COMM domain-containing protein (COMMD6) in Gallus gallus

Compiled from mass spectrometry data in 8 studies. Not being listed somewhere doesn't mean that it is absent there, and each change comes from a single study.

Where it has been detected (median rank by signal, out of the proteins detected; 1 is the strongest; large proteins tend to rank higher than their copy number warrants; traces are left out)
bursa of Fabricius (Gallus gallus with Reticuloendotheliosis virus) — #2500 of 5600 (1 study)
DT40 cells — #2600 of 5100 (2 studies, 2400 to 2800)
liver — #3100 of 5300 (1 study)
brain — #3500 of 6300 (1 study)
midbrain — #3500 of 5800 (1 study)
chondrogenic micromass culture — #4100 of 5900 (1 study)

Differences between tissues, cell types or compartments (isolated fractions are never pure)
migrasomes (trypsin) vs cell body [Gallus gallus embryo cells]: 1.4x lower (n=2)